Proteins co-purifying with YFP-tagged bromodomain factor BDF5 in Trypanosoma brucei bloodstream forms

BDF5 is a bromodomain protein of Trypanosoma brucei. Its bromodomain is expected to recognise acetylated histone lysines, and the protein is enriched at RNA polymerase II transcription start regions. YFP-tagged BDF5, expressed from its endogenous locus in bloodstream-form parasites, was immunoprecipitated with anti-GFP beads, and the result was compared with pull-downs from untagged cells.

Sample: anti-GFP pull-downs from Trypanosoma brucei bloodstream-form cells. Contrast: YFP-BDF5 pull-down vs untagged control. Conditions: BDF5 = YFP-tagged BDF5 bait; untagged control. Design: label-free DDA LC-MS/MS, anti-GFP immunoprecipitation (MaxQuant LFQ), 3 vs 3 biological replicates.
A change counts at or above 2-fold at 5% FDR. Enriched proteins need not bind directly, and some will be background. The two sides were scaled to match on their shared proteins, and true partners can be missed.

Of 593 proteins compared, 11 were enriched.

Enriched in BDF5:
ENT domain-containing protein (Tb11.02.2890): 24000x, 3/3 agree; Bromo domain-containing protein (Tb11.01.1830): 19000x, 3/3 agree; Uncharacterized protein (Tb09.211.4170): 9500x, 3/3 agree; Dynein light chain (Tb11.0845): 110x, 3/3 agree; Small ubiquitin protein, putative (Tb927.5.3210): 8.2x, 3/3 agree.

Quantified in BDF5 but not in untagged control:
Uncharacterized protein (Tb927.4.2340): 3/3 replicates; Uncharacterized protein (Tb927.3.4140): 3/3 replicates; Uncharacterized protein (Tb927.7.2770): 3/3 replicates; Histone acetyltransferase (Tb11.01.3380): 3/3 replicates; Uncharacterized protein (Tb927.6.1070): 3/3 replicates; Calpain-like protein, putative (TB927.1.2230): 3/3 replicates.

The partners are dominated by an ENT-domain protein, another bromodomain protein and an uncharacterized protein, with a histone acetyltransferase detected only with the bait, which points to a stable acetylation-related complex.